## ddx-23 (RNA helicase), Caenorhabditis elegans [Q95QN2]

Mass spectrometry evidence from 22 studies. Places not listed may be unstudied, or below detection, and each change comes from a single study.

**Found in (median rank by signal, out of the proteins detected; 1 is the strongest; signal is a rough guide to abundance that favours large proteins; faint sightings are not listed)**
embryo; #1100 of 1900 (1 study)
whole organism; #1700 of 4500 (5 studies, 1000 to 2800)
young adult; #1900 of 5200 (2 studies, 1500 to 2300)
gonad; #1400 of 2500 (1 study)
whole animal; #2200 of 5000 (3 studies, 1800 to 2400)
dauer larva; #1900 of 3100 (1 study)
whole body; #3000 of 5100 (3 studies, 2500 to 3100)

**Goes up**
adult day 10 vs adult day 5 [single whole adult Caenorhabditis elegans worms]: 1.6x (n=10)
day 6 vs day 0, wild type [insoluble protein aggregates from Caenorhabditis elegans]: 2.3x (n=3)

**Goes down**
added Hsp17 vs no added chaperone [soluble fraction of lysate from non-synchronized hsp-17 deletion Caenorhabditis elegans heated at 37 °C]: 2.9x (n=4)
added Sip1 vs no added chaperone [insoluble fraction of lysate from non-synchronized hsp-17 deletion Caenorhabditis elegans heated at 37 °C]: 1.9x (n=4)

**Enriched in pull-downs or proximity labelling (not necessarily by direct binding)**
unmodified C RNA bait vs beads only [streptavidin bead pull-downs from gravid adult Caenorhabditis elegans lysate]: 4.7x (n=3)
DAF-16::TurboID pull-down vs control line pull-down, wild-type background [streptavidin pull-downs of biotinylated proteins from whole Caenorhabditis elegans animals]: 28x (n=3)
DAF-16::TurboID pull-down in daf-2(e1370) vs control line pull-down [streptavidin pull-downs of biotinylated proteins from whole Caenorhabditis elegans animals]: 120x (n=3)
TurboID::PRG-1 pull-down vs TurboID::PIE-1 3'UTR control [TurboID proximity-labelling pull-downs from adult Caenorhabditis elegans]: 2.5x (n=3)

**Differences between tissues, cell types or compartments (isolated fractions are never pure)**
gonad vs intestine, tissue pooled from five worms [Caenorhabditis elegans]: 19x higher (n=4)